**Rattus norvegicus Stk16, Serine/threonine-protein kinase 16**

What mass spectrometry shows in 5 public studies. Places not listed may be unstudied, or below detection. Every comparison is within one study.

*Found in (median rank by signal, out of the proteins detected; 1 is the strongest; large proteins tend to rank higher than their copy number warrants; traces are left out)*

- liver; rank 2800 of 4600 (3 studies, 2500 to 4500)
- spinal cord; rank 4300 of 7100 (1 study)

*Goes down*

- 3 days of differentiation vs undifferentiated myoblasts — membrane-enriched fraction of rat L6 myoblast cell line differentiated into myotubes — 1.4x (n=3)
- 7-day myotubes vs undifferentiated myoblasts — membrane-enriched fraction of rat L6 myoblast cell line differentiated into myotubes — 1.6x (n=3)